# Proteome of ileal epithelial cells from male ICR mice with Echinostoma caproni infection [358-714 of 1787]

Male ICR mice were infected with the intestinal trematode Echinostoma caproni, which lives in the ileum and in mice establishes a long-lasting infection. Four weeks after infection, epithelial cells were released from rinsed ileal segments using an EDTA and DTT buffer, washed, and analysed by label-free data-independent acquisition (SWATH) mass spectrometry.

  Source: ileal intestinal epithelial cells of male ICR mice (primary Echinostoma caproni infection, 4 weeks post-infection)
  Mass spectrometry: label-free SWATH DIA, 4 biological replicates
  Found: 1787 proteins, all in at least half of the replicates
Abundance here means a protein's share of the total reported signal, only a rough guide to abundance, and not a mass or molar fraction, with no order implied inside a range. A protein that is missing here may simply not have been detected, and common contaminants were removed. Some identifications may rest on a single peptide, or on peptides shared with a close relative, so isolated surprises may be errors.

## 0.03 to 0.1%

| gene | description |
| --- | --- |
| Acadm | Medium-chain specific acyl-CoA dehydrogenase, mitochondrial |
| Adh5 | Alcohol dehydrogenase class-3 |
| Aifm1 | Apoptosis-inducing factor 1, mitochondrial |
| Ak3 | GTP:AMP phosphotransferase AK3, mitochondrial |
| Aldh1l1 | Cytosolic 10-formyltetrahydrofolate dehydrogenase |
| Amy2a5 | Pancreatic alpha-amylase 2a5 |
| Anpep | Aminopeptidase N |
| Anxa13 | Annexin A13 |
| Anxa3 | Annexin A3 |
| Anxa7 | Annexin A7 |
| Ap2m1 | AP-2 complex subunit mu |
| Apoa4 | Apolipoprotein A-IV |
| Aprt | Adenine phosphoribosyltransferase |
| Arcn1 | Coatomer subunit delta |
| Arf3 | ADP-ribosylation factor 3 |
| Arg2 | Arginase-2, mitochondrial |
| Atic | Bifunctional purine biosynthesis protein ATIC |
| Atp1b1 | Sodium/potassium-transporting ATPase subunit beta-1 |
| Atp5pd | ATP synthase peripheral stalk subunit d, mitochondrial |
| Atp6v1a | V-type proton ATPase catalytic subunit A |
| Blvrb | Flavin reductase (NADPH) |
| Bsg | Basigin |
| Ca2 | Carbonic anhydrase 2 |
| Cab39 | Calcium-binding protein 39 |
| Capns1 | Calpain small subunit 1 |
| Capza1 | F-actin-capping protein subunit alpha-1 |
| Capzb | F-actin-capping protein subunit beta |
| Cat | Catalase |
| Cct2 | T-complex protein 1 subunit beta |
| Cct5 | T-complex protein 1 subunit epsilon |
| Ces2e | Pyrethroid hydrolase Ces2e |
| Chdh | Choline dehydrogenase, mitochondrial |
| Copg1 | Coatomer subunit gamma-1 |
| Coro1b | Coronin-1B |
| Coro1c | Coronin-1C |
| Cpt2 | Carnitine O-palmitoyltransferase 2, mitochondrial |
| Cyb5a | Cytochrome b5 |
| Dars1 | Aspartate--tRNA ligase, cytoplasmic |
| Ddb1 | DNA damage-binding protein 1 |
| Dhx9 | ATP-dependent RNA helicase A |
| Dnpep | Aspartyl aminopeptidase |
| Echs1 | Enoyl-CoA hydratase, mitochondrial |
| Eif3c | Eukaryotic translation initiation factor 3 subunit C |
| Eif3f | Eukaryotic translation initiation factor 3 subunit F |
| Eif5a | Eukaryotic translation initiation factor 5A-1 |
| Enpep | Glutamyl aminopeptidase |
| Erp29 | Endoplasmic reticulum resident protein 29 |
| Erp44 | Endoplasmic reticulum resident protein 44 |
| Esyt1 | Extended synaptotagmin-1 |
| Etfa | Electron transfer flavoprotein subunit alpha, mitochondrial |
| Etfdh | Electron transfer flavoprotein-ubiquinone oxidoreductase, mitochondrial |
| Ethe1 | Persulfide dioxygenase ETHE1, mitochondrial |
| Farsb | Phenylalanine--tRNA ligase beta subunit |
| Fmo2 | Dimethylaniline monooxygenase [N-oxide-forming] 2 |
| Fn1 | Fibronectin |
| Gart | Trifunctional purine biosynthetic protein adenosine-3 |
| Gfpt1 | Glutamine--fructose-6-phosphate aminotransferase [isomerizing] 1 |
| Glod4 | Glyoxalase domain-containing protein 4 |
| Gmppb | Mannose-1-phosphate guanylyltransferase catalytic subunit beta |
| Gss | Glutathione synthetase |
| Gsta4 | Glutathione S-transferase A4 |
| H2-Ab1 | H-2 class II histocompatibility antigen, A-Q beta chain |
| Hmgb1 | High mobility group protein B1 |
| Hnrnpa1 | Heterogeneous nuclear ribonucleoprotein A1 |
| Hnrnpa3 | Heterogeneous nuclear ribonucleoprotein A3 |
| Hnrnpm | Heterogeneous nuclear ribonucleoprotein M |
| Hprt1 | Hypoxanthine-guanine phosphoribosyltransferase |
| Hsd17b10 | 3-hydroxyacyl-CoA dehydrogenase type-2 |
| Hspa1a | Heat shock 70 kDa protein 1A |
| Hspa2 | Heat shock-related 70 kDa protein 2 |
| Hspg2 | Basement membrane-specific heparan sulfate proteoglycan core protein |
| Ipo5 | Importin-5 |
| Jup | Junction plakoglobin |
| Kpnb1 | Importin subunit beta-1 |
| Lrpprc | Leucine-rich PPR motif-containing protein, mitochondrial |
| Lyz1 | Lysozyme C-1 |
| Maob | Amine oxidase [flavin-containing] B |
| Mapk3 | Mitogen-activated protein kinase 3 |
| Mptx1 | Mucosal pentraxin |
| Mtco2 | Cytochrome c oxidase subunit 2 |
| Mthfd1 | C-1-tetrahydrofolate synthase, cytoplasmic |
| Mug1 | Murinoglobulin-1 |
| Myo1a | Unconventional myosin-Ia |
| Ndufs1 | NADH-ubiquinone oxidoreductase 75 kDa subunit, mitochondrial |
| Nudc | Nuclear migration protein nudC |
| Ola1 | Obg-like ATPase 1 |
| Parva | Alpha-parvin |
| Pcbp2 | Poly(rC)-binding protein 2 |
| Pdha1 | Pyruvate dehydrogenase E1 component subunit alpha, somatic form, mitochondrial |
| Pebp1 | Phosphatidylethanolamine-binding protein 1 |
| Pepd | Xaa-Pro dipeptidase |
| Pfkp | ATP-dependent 6-phosphofructokinase, platelet type |
| Pgls | 6-phosphogluconolactonase |
| Pgm1 | Phosphoglucomutase-1 |
| Pgm2 | Phosphopentomutase |
| Pgp | Glycerol-3-phosphate phosphatase |
| Pmm2 | Phosphomannomutase 2 |
| Prg2 | Bone marrow proteoglycan |
| Prpf19 | Pre-mRNA-processing factor 19 |
| Psma2 | Proteasome subunit alpha type-2 |
| Psma6 | Proteasome subunit alpha type-6 |
| Psmb1 | Proteasome subunit beta type-1 |
| Psmb4 | Proteasome subunit beta type-4 |
| Psmb6 | Proteasome subunit beta type-6 |
| Psmb9 | Proteasome subunit beta type-9 |
| Psmd13 | 26S proteasome non-ATPase regulatory subunit 13 |
| Psmd3 | 26S proteasome non-ATPase regulatory subunit 3 |
| Ptgr1 | Prostaglandin reductase 1 |
| Rab5c | Ras-related protein Rab-5C |
| Rac2 | Ras-related C3 botulinum toxin substrate 2 |
| Rpl10a | Large ribosomal subunit protein uL1 |
| Rpl11 | Large ribosomal subunit protein uL5 |
| Rpl12 | Large ribosomal subunit protein uL11 |
| Rpl17 | Large ribosomal subunit protein uL22 |
| Rpl22 | Large ribosomal subunit protein eL22 |
| Rpl28 | Large ribosomal subunit protein eL28 |
| Rpl34 | Large ribosomal subunit protein eL34 |
| Rpl35 | Large ribosomal subunit protein uL29 |
| Rpl36a | Large ribosomal subunit protein eL42 |
| Rps12 | Small ribosomal subunit protein eS12 |
| Rps15 | Small ribosomal subunit protein uS19 |
| Rps17 | Small ribosomal subunit protein eS17 |
| Rps27 | Small ribosomal subunit protein eS27 |
| Rrbp1 | Ribosome-binding protein 1 |
| Rsu1 | Ras suppressor protein 1 |
| Sar1b | Small COPII coat GTPase SAR1B |
| Sars1 | Serine--tRNA ligase, cytoplasmic |
| Sec23a | Protein transport protein Sec23A |
| Sec31a | Protein transport protein Sec31A |
| Selenbp1 | Methanethiol oxidase |
| Serpina1a | Alpha-1-antitrypsin 1-1 |
| Serpinc1 | Antithrombin-III |
| Sh3bgrl3 | SH3 domain-binding glutamic acid-rich-like protein 3 |
| Shmt2 | Serine hydroxymethyltransferase, mitochondrial |
| Snrpn | Small nuclear ribonucleoprotein-associated protein N |
| Sord | Sorbitol dehydrogenase |
| Sqor | Sulfide:quinone oxidoreductase, mitochondrial |
| Tuba1a | Tubulin alpha-1A chain |
| Tubb4b | Tubulin beta-4B chain |
| Twf1 | Twinfilin-1 |
| Ugp2 | UTP--glucose-1-phosphate uridylyltransferase |
| Upf1 | Regulator of nonsense transcripts 1 |
| Uqcrc1 | Cytochrome b-c1 complex subunit 1, mitochondrial |
| Uqcrc2 | Cytochrome b-c1 complex subunit 2, mitochondrial |
| Vwa5a | von Willebrand factor A domain-containing protein 5A |
| Xdh | Xanthine dehydrogenase/oxidase |
| Xpnpep1 | Xaa-Pro aminopeptidase 1 |
| Zg16 | Zymogen granule membrane protein 16 |

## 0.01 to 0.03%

| gene name | protein |
| --- | --- |
| Aacs | Acetoacetyl-CoA synthetase |
| Acaa1a | 3-ketoacyl-CoA thiolase A, peroxisomal |
| Acads | Short-chain specific acyl-CoA dehydrogenase, mitochondrial |
| Acat1 | Acetyl-CoA acetyltransferase, mitochondrial |
| Acat2 | Acetyl-CoA acetyltransferase, cytosolic |
| Acot13 | Acyl-coenzyme A thioesterase 13 |
| Acot7 | Cytosolic acyl coenzyme A thioester hydrolase |
| Acox1 | Peroxisomal acyl-coenzyme A oxidase 1 |
| Acta2 | Actin, aortic smooth muscle |
| Actg1 | Actin, cytoplasmic 2 |
| Ada | Adenosine deaminase |
| Adh1 | Alcohol dehydrogenase 1 |
| Ahcyl2 | Putative adenosylhomocysteinase 3 |
| Akr1c13 | Aldo-keto reductase family 1 member C13 |
| Aldh16a1 | Aldehyde dehydrogenase family 16 member A1 |
| Aldh4a1 | Delta-1-pyrroline-5-carboxylate dehydrogenase, mitochondrial |
| Anxa11 | Annexin A11 |
| Ap1g1 | AP-1 complex subunit gamma-1 |
| Ap2b1 | AP-2 complex subunit beta |
| Apex1 | DNA repair nuclease/redox regulator APEX1 |
| Arf5 | ADP-ribosylation factor 5 |
| Arhgap1 | Rho GTPase-activating protein 1 |
| Arhgdib | Rho GDP-dissociation inhibitor 2 |
| Arpc3 | Actin-related protein 2/3 complex subunit 3 |
| Arpc5 | Actin-related protein 2/3 complex subunit 5 |
| Ass1 | Argininosuccinate synthase |
| Atp2b4 | Plasma membrane calcium-transporting ATPase 4 |
| B4galnt1 | Beta-1,4 N-acetylgalactosaminyltransferase 1 |
| Blmh | Bleomycin hydrolase |
| Bzw1 | eIF5-mimic protein 2 |
| Calm3 | Calmodulin-3 |
| Capn1 | Calpain-1 catalytic subunit |
| Capn13 | Calpain-13 |
| Capn2 | Calpain-2 catalytic subunit |
| Casp3 | Caspase-3 |
| Cdh1 | Cadherin-1 |
| Ces1c | Carboxylesterase 1C |
| Ces1d | Carboxylesterase 1D |
| Ces2c | Acylcarnitine hydrolase |
| Chil4 | Chitinase-like protein 4 |
| Ckm | Creatine kinase M-type |
| Cldn7 | Claudin-7 |
| Cluh | Clustered mitochondria protein homolog |
| Cnbp | CCHC-type zinc finger nucleic acid binding protein |
| Copb1 | Coatomer subunit beta |
| Cse1l | Exportin-2 |
| Ctrb1 | Chymotrypsinogen B |
| Ctsb | Cathepsin B |
| Cyc1 | Cytochrome c1, heme protein, mitochondrial |
| Cycs | Cytochrome c, somatic |
| Dbi | Acyl-CoA-binding protein |
| Ddost | Dolichyl-diphosphooligosaccharide--protein glycosyltransferase 48 kDa subunit |
| Ddt | D-dopachrome decarboxylase |
| Ddx39a | ATP-dependent RNA helicase DDX39A |
| Ddx5 | Probable ATP-dependent RNA helicase DDX5 |
| Decr1 | 2,4-dienoyl-CoA reductase [(3E)-enoyl-CoA-producing], mitochondrial |
| Defa2 | Alpha-defensin 2 |
| Dhrs1 | Dehydrogenase/reductase SDR family member 1 |
| Dnaja1 | DnaJ homolog subfamily A member 1 |
| Dpysl3 | Dihydropyrimidinase-related protein 3 |
| Dynll1 | Dynein light chain 1, cytoplasmic |
| Ear2 | Eosinophil cationic protein 2 |
| Eci1 | Enoyl-CoA delta isomerase 1, mitochondrial |
| Ehd4 | EH domain-containing protein 4 |
| Ehhadh | Peroxisomal bifunctional enzyme |
| Eif2s1 | Eukaryotic translation initiation factor 2 subunit 1 |
| Eif2s3x | Eukaryotic translation initiation factor 2 subunit 3, X-linked |
| Eif3a | Eukaryotic translation initiation factor 3 subunit A |
| Eif3i | Eukaryotic translation initiation factor 3 subunit I |
| Epx | Eosinophil peroxidase |
| Esd | S-formylglutathione hydrolase |
| Etf1 | Eukaryotic peptide chain release factor subunit 1 |
| Fabp2 | Fatty acid-binding protein, intestinal |
| Fga | Fibrinogen alpha chain |
| Fgb | Fibrinogen beta chain |
| Fkbp1a | Peptidyl-prolyl cis-trans isomerase FKBP1A |
| Fth1 | Ferritin heavy chain |
| Ftl1 | Ferritin light chain 1 |
| Gars1 | Glycine--tRNA ligase |
| Gatd3 | Glutamine amidotransferase-like class 1 domain-containing protein 3, mitochondrial |
| Gc | Vitamin D-binding protein |
| Gda | Guanine deaminase |
| Gdi1 | Rab GDP dissociation inhibitor alpha |
| Gfus | GDP-L-fucose synthase |
| Gmppa | Mannose-1-phosphate guanylyltransferase regulatory subunit alpha |
| Gna11 | Guanine nucleotide-binding protein subunit alpha-11 |
| Gnai2 | Guanine nucleotide-binding protein G(i) subunit alpha-2 |
| Gnb1 | Guanine nucleotide-binding protein G(I)/G(S)/G(T) subunit beta-1 |
| Gpd1 | Glycerol-3-phosphate dehydrogenase [NAD(+)], cytoplasmic |
| Gpx2 | Glutathione peroxidase 2 |
| Gsdmc2 | Gasdermin-C2 |
| Gspt1 | Eukaryotic peptide chain release factor GTP-binding subunit ERF3A |
| H3-3a | Histone H3.3 |
| H4c1 | Histone H4 |
| Hars1 | Histidine--tRNA ligase, cytoplasmic |
| Hibadh | 3-hydroxyisobutyrate dehydrogenase, mitochondrial |
| Hnrnpab | Heterogeneous nuclear ribonucleoprotein A/B |
| Hnrnpc | Heterogeneous nuclear ribonucleoproteins C1/C2 |
| Hnrnph1 | Heterogeneous nuclear ribonucleoprotein H |
| Iap | Intestinal-type alkaline phosphatase |
| Ide | Insulin-degrading enzyme |
| Ighg1 | Ig gamma-1 chain C region, membrane-bound form |
| Impa1 | Inositol monophosphatase 1 |
| Isyna1 | Inositol-3-phosphate synthase 1 |
| Itga5 | Integrin alpha-5 |
| Itgam | Integrin alpha-M |
| Ivd | Isovaleryl-CoA dehydrogenase, mitochondrial |
| Khsrp | Far upstream element-binding protein 2 |
| Kif5b | Kinesin-1 heavy chain |
| Kng1 | Kininogen-1 |
| Krt7 | Keratin, type II cytoskeletal 7 |
| Ldhb | L-lactate dehydrogenase B chain |
| Lpcat3 | Lysophospholipid acyltransferase 5 |
| Lpp | Lipoma-preferred partner homolog |
| Manf | Mesencephalic astrocyte-derived neurotrophic factor |
| Maoa | Amine oxidase [flavin-containing] A |
| Mcam | Cell surface glycoprotein MUC18 |
| Me1 | NADP-dependent malic enzyme |
| Me2 | NAD-dependent malic enzyme, mitochondrial |
| Mep1b | Meprin A subunit beta |
| Muc13 | Mucin-13 |
| Naca | Nascent polypeptide-associated complex subunit alpha, muscle-specific form |
| Nans | N-acetylneuraminate-9-phosphate synthase |
| Ndufa13 | NADH dehydrogenase [ubiquinone] 1 alpha subcomplex subunit 13 |
| Nherf1 | Na(+)/H(+) exchange regulatory cofactor NHE-RF1 |
| Nucb1 | Nucleobindin-1 |
| Nutf2 | Nuclear transport factor 2 |
| P01634 | Ig kappa chain V-V region MOPC 21 |
| Pacsin2 | Protein kinase C and casein kinase substrate in neurons protein 2 |
| Palld | Palladin |
| Pc | Pyruvate carboxylase, mitochondrial |
| Pcna | Proliferating cell nuclear antigen |
| Pdxk | Pyridoxal kinase |
| Phb1 | Prohibitin 1 |
| Phgdh | D-3-phosphoglycerate dehydrogenase |
| Picalm | Phosphatidylinositol-binding clathrin assembly protein |
| Pklr | Pyruvate kinase PKLR |
| Pla2g2a | Phospholipase A2, membrane associated |
| Plin3 | Perilipin-3 |
| Plxnb2 | Plexin-B2 |
| Ppp3ca | Protein phosphatase 3 catalytic subunit alpha |
| Prep | Prolyl endopeptidase |
| Prkar2a | cAMP-dependent protein kinase type II-alpha regulatory subunit |
| Prps1 | Ribose-phosphate pyrophosphokinase 1 |
| Psma5 | Proteasome subunit alpha type-5 |
| Psmb3 | Proteasome subunit beta type-3 |
| Psmc2 | 26S proteasome regulatory subunit 7 |
| Psmc3 | 26S proteasome regulatory subunit 6A |
| Psmd1 | 26S proteasome non-ATPase regulatory subunit 1 |
| Psmd11 | 26S proteasome non-ATPase regulatory subunit 11 |
| Psmd12 | 26S proteasome non-ATPase regulatory subunit 12 |
| Psmd6 | 26S proteasome non-ATPase regulatory subunit 6 |
| Psmd7 | 26S proteasome non-ATPase regulatory subunit 7 |
| Ptgs1 | Prostaglandin G/H synthase 1 |
| Q91V76 | Ester hydrolase C11orf54 homolog |
| Qars1 | Glutamine--tRNA ligase |
| Rab14 | Ras-related protein Rab-14 |
| Rab2a | Ras-related protein Rab-2A |
| Ranbp1 | Ran-specific GTPase-activating protein |
| Rars1 | Arginine--tRNA ligase, cytoplasmic |
| Rcc2 | Protein RCC2 |
| Rhoa | Transforming protein RhoA |
| Rpia | Ribose-5-phosphate isomerase |
| Rpl23a | Large ribosomal subunit protein uL23 |
| Rpl37a | Large ribosomal subunit protein eL43 |
| Rpl9 | Large ribosomal subunit protein uL6 |
| Rps14 | Small ribosomal subunit protein uS11 |
| Rps21 | Small ribosomal subunit protein eS21 |
| Rps23 | Small ribosomal subunit protein uS12 |
| Rps28 | Small ribosomal subunit protein eS28 |
| Rras | Ras-related protein R-Ras |
| S100a9 | Protein S100-A9 |
| Scin | Scinderin |
| Scpep1 | Retinoid-inducible serine carboxypeptidase |
| Sdhc | Succinate dehydrogenase cytochrome b560 subunit, mitochondrial |
| Sf3b3 | Splicing factor 3B subunit 3 |
| Sfpq | Splicing factor, proline- and glutamine-rich |
| Shmt1 | Serine hydroxymethyltransferase, cytosolic |
| Slc12a2 | Solute carrier family 12 member 2 |
| Slc3a2 | Amino acid transporter heavy chain SLC3A2 |
| Slc5a1 | Sodium/glucose cotransporter 1 |
| Snrpa | U1 small nuclear ribonucleoprotein A |
| Snrpd1 | Small nuclear ribonucleoprotein Sm D1 |
| Snrpd3 | Small nuclear ribonucleoprotein Sm D3 |
| Snx12 | Sorting nexin-12 |
| Sod2 | Superoxide dismutase [Mn], mitochondrial |
| Srsf3 | Serine/arginine-rich splicing factor 3 |
| Ssb | Lupus La protein homolog |
| St13 | Hsc70-interacting protein |
| Syngr2 | Synaptogyrin-2 |
| Sypl1 | Synaptophysin-like protein 1 |
| Tapbp | Tapasin |
| Tgfbi | Transforming growth factor-beta-induced protein ig-h3 |
| Tm9sf2 | Transmembrane 9 superfamily member 2 |
| Tm9sf3 | Transmembrane 9 superfamily member 3 |
| Trap1 | Heat shock protein 75 kDa, mitochondrial |
| Tsn | Translin |
| Ttr | Transthyretin |
| Tuba4a | Tubulin alpha-4A chain |
| Tubb5 | Tubulin beta-5 chain |
| Txndc17 | Thioredoxin domain-containing protein 17 |
| Ube2m | NEDD8-conjugating enzyme Ubc12 |
| Uchl1 | Ubiquitin carboxyl-terminal hydrolase isozyme L1 |
| Uqcr10 | Cytochrome b-c1 complex subunit 9 |
| Usp14 | Ubiquitin carboxyl-terminal hydrolase 14 |
| Usp5 | Ubiquitin carboxyl-terminal hydrolase 5 |
| Vasp | Vasodilator-stimulated phosphoprotein |
| Vdac1 | Non-selective voltage-gated ion channel VDAC1 |
| Xpo1 | Exportin-1 |